Plpbp – Pyridoxal phosphate homeostasis protein, Rattus norvegicus

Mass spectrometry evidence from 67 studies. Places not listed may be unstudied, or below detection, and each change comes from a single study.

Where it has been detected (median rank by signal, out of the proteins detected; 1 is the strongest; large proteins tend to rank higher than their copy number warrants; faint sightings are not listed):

• INS-1 cells  #640 of 5000 (1 study)
• kidney  #720 of 6200 (4 studies, 550 to 970)
• kidney tubules  #760 of 5900 (1 study)
• neurointermediate lobe of pituitary  #880 of 7000 (1 study)
• cultured neuronal cells  #1000 of 6300 (1 study)
• trigeminal ganglion  #990 of 4800 (1 study)
• frontal cortex  #1200 of 5800 (2 studies, 730 to 1700)
• spinal cord  #1400 of 6700 (2 studies, 1000 to 1800)
• heart  #1200 of 4200 (9 studies, middle half 1100 to 1300)
• urine  #800 of 1900 (1 study)
• glomerulus  #1500 of 6200 (1 study)
• spinal dorsal horn  #780 of 1700 (1 study)
• hippocampus  #1300 of 4200 (10 studies, middle half 1100 to 1700)
• PC12 cells  #1200 of 3700 (2 studies, 760 to 1700)
• medial amygdala  #1400 of 4500 (1 study)
• cerebral cortex  #1300 of 3900 (1 study)
• liver  #1300 of 3600 (8 studies, middle half 1000 to 1500)
• nucleus accumbens  #1800 of 5900 (2 studies, 1500 to 2000)
• cochlea  #1000 of 2000 (1 study)
• NR8383 cells  #1800 of 6000 (1 study)
• heart left ventricle  #1400 of 3300 (4 studies, 950 to 1900)
• lung  #2100 of 7600 (2 studies, 1600 to 2500)
• prostate  #1500 of 3900 (1 study)
• thymus  #1500 of 3800 (1 study)
• visual cortex  #1100 of 1900 (1 study)
• brain  #1500 of 3300 (5 studies, 1000 to 2400)
• cardiomyocytes  #1600 of 4000 (1 study)
• cerebellar white matter  #1900 of 4900 (1 study)
• neocortex  #1600 of 3300 (1 study)
• cortical neurons  #1900 of 4700 (1 study)
• primary hepatocytes  #1300 of 2200 (1 study)
• submandibular gland  #2000 of 4700 (1 study)
• skeletal muscle  #1800 of 3400 (1 study)
• bone marrow mesenchymal stromal cells  #2700 of 7300 (1 study)
• cerebellum molecular layer  #2400 of 5100 (1 study)
• INS-1E cells  #2700 of 6300 (2 studies, 800 to 4600)
• testis  #2600 of 5600 (1 study)
• astrocytes  #2200 of 3700 (1 study)
• primitive heart tube  #4200 of 7100 (1 study)
• heart primordium  #4700 of 7200 (1 study)

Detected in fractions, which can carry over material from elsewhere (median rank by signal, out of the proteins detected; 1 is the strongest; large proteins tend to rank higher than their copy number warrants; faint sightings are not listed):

• cultured neuronal cells, culture medium  #550 of 2900 (1 study)
• INS-1E cells, cytoplasm  #1000 of 6800 (1 study)
• frontal cortex, synaptosomes  #1700 of 6700 (1 study)

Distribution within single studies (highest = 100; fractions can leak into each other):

• kidney 100, skeletal muscle 32, testis 22, lung 21
• fractions of INS-1E cells: cytoplasm 100, whole 9, membranes 4, nucleus 3

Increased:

• Torin1 vs untreated, wild type, in rat RCS chondrosarcoma cells: 1.9× (n=4)

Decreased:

• Torin1 vs untreated, Tex264 knockout, in rat RCS chondrosarcoma cells: 1.6× (n=4)

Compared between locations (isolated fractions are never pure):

• cytoplasm vs total lysate, in Rattus norvegicus INS-1E cells: 8.1× higher (n=3)
• membrane fraction vs total lysate, in Rattus norvegicus INS-1E cells: 2.4× lower (n=3)
• nucleus vs total lysate, in Rattus norvegicus INS-1E cells: 3.1× lower (n=3)
• kidney vs liver, in Rattus norvegicus: 1.8× higher (n=3)
• tubules vs glomeruli, after ex vivo perifusion, in Rattus norvegicus: 3.2× higher (n=3)
• lung vs kidney, in Rattus norvegicus: 5× lower (n=4)
• leg muscle vs kidney, in Rattus norvegicus: 2.9× lower (n=4)
• testis vs kidney, in Rattus norvegicus: 4.4× lower (n=4)
• testis vs liver, in Rattus norvegicus: 1.8× lower (n=3)